## Rattus norvegicus Cops3 – COP9 signalosome complex subunit 3 [Q68FW9]

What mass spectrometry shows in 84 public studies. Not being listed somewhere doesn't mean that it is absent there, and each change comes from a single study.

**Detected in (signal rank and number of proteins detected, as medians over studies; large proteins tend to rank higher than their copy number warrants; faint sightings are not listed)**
spermatids — rank 330 of 4200 (1 study)
spermatocytes — rank 390 of 4300 (1 study)
lateral septum — rank 490 of 3800 (1 study)
trigeminal ganglion — rank 730 of 4800 (1 study)
nucleus accumbens — rank 980 of 5900 (2 studies, 630 to 1300)
cultured neuronal cells — rank 1000 of 6300 (1 study)
RCS cells — rank 780 of 3400 (1 study)
Sertoli cells — rank 910 of 4400 (1 study)
left ventricle — rank 1000 of 5400 (1 study)
medial prefrontal cortex — rank 940 of 4500 (1 study)
cerebellar white matter — rank 1000 of 4900 (1 study)
cardiac fibroblasts — rank 760 of 2800 (1 study)
left atrium — rank 1100 of 5600 (1 study)
right atrium — rank 1100 of 5700 (1 study)
medial amygdala — rank 1000 of 4500 (1 study)
INS-1E cells — rank 1500 of 10000 (1 study)
cortical neurons — rank 1000 of 4700 (1 study)
testis — rank 860 of 3000 (4 studies, 630 to 1100)
spinal dorsal horn — rank 650 of 1700 (1 study)
right ventricle — rank 1200 of 5300 (1 study)
cerebral cortex — rank 1000 of 3900 (1 study)
neurointermediate lobe of pituitary — rank 1400 of 7400 (2 studies, 1200 to 1700)
thymus — rank 1100 of 3800 (1 study)
cerebellum molecular layer — rank 1300 of 5100 (1 study)
primitive heart tube — rank 1600 of 7100 (1 study)
heart ventricle — rank 860 of 2100 (1 study)
heart — rank 1200 of 4300 (8 studies, middle half 1000 to 1400)
plantaris muscle — rank 640 of 1100 (1 study)
spinal cord — rank 1400 of 5500 (4 studies, 890 to 2600)
skeletal muscle — rank 980 of 2600 (2 studies, 850 to 1100)
astrocytes — rank 1200 of 3700 (1 study)
hippocampus — rank 1300 of 4400 (9 studies, middle half 890 to 1600)
heart primordium — rank 1700 of 7200 (1 study)
oligodendrocyte precursor cells — rank 1200 of 3400 (1 study)
C6 cells — rank 740 of 1300 (1 study)
NR8383 cells — rank 1200 of 3700 (2 studies, 930 to 1500)
ependymal cells — rank 680 of 1100 (1 study)
PC12 cells — rank 1200 of 3600 (3 studies, 590 to 1300)
neocortex — rank 1200 of 3300 (1 study)
muscle — rank 820 of 1400 (1 study)
lung — rank 1600 of 5100 (3 studies, 1100 to 1700)
brain — rank 1200 of 3200 (9 studies, middle half 1100 to 1600)
heart left ventricle — rank 1400 of 3300 (4 studies, 910 to 2000)
INS-1 cells — rank 1700 of 5000 (1 study)
cardiomyocytes — rank 1600 of 4000 (3 studies, 880 to 1900)
ovary — rank 1300 of 2400 (1 study)
kidney — rank 1400 of 2900 (5 studies, 1200 to 2300)
bone marrow mesenchymal stromal cells — rank 2300 of 7300 (1 study)
kidney tubules — rank 2100 of 5900 (1 study)
frontal cortex — rank 2100 of 5800 (2 studies, 2100 to 2200)
R28 cells — rank 1800 of 4200 (1 study)
spleen — rank 1500 of 2600 (1 study)
liver — rank 1600 of 2800 (11 studies, middle half 1400 to 2000)
atrial cardiomyocytes — rank 2200 of 4400 (1 study)
glomerulus — rank 2700 of 6200 (1 study)
INS-1 832/13 cells — rank 2000 of 3200 (1 study)
prostate — rank 2200 of 3900 (1 study)

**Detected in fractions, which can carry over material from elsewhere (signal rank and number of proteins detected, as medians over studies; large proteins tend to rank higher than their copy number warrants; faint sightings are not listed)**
INS-1E cells, cytoplasm — rank 820 of 6800 (1 study)

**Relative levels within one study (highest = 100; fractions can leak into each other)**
testis 100, brain 68, skeletal muscle 64, kidney 44, down to liver 37
testis 100, skeletal muscle 74, kidney 51, lung 45
fractions of INS-1E cells: cytoplasm 100, whole 32, membranes 7, nucleus 3

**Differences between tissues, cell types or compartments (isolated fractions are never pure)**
brain vs liver, in Rattus norvegicus: 1.9-fold higher (n=3)
cytoplasm vs total lysate, in Rattus norvegicus INS-1E cells: 2-fold higher (n=3)
membrane fraction vs total lysate, in Rattus norvegicus INS-1E cells: 5.7-fold lower (n=3)
nucleus vs total lysate, in Rattus norvegicus INS-1E cells: 10-fold lower (n=3)
skeletal muscle vs liver, both fresh frozen, in Rattus norvegicus: 2.1-fold higher (n=4)
leg muscle vs kidney, in Rattus norvegicus: 1.5-fold higher (n=4)
testis vs liver, both fresh frozen, in Rattus norvegicus: 2.8-fold higher (n=4)
testis vs kidney, in Rattus norvegicus: 2-fold higher (n=4)
testis vs liver, in Rattus norvegicus: 2-fold higher (n=3)

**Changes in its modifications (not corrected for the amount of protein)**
S410 phosphorylation (Q68FW9): hyperosmotic stress vs untreated, in differentiated rat L6 myotubes: 1.5-fold higher (n=3)
S421 phosphorylation (Q68FW9): hyperosmotic stress vs untreated, in differentiated rat L6 myotubes: 4-fold higher (n=3)